# Plasmodium falciparum PF3D7_1311500 26S protease regulatory subunit 7, putative [Q8IEK3]

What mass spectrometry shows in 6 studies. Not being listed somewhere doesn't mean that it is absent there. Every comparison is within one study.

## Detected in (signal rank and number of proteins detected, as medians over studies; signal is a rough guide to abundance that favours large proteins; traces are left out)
- stage V gametocytes [no. 200 of 2300 (1 study)]
- cultured cells [no. 330 of 3800 (2 studies, 320 to 340)]
- asexual blood stage (Plasmodium falciparum with Homo sapiens) [no. 560 of 5900 (1 study)]
- gametocytes [no. 580 of 4300 (1 study)]
- cultured cells (Plasmodium falciparum with Homo sapiens) [no. 560 of 2500 (1 study)]

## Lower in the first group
- GID2 knockout vs wild type, in Plasmodium falciparum parasites in cultured human red blood cells, whole cell lysate: 1.7× (n=5)

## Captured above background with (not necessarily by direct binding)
- PfSAMS-GFP-BirA pull-down vs wild-type NF54 control pull-down, in streptavidin pull-downs from schizont-stage Plasmodium falciparum NF54 parasites cultured in human erythrocytes: 2.9× (n=3)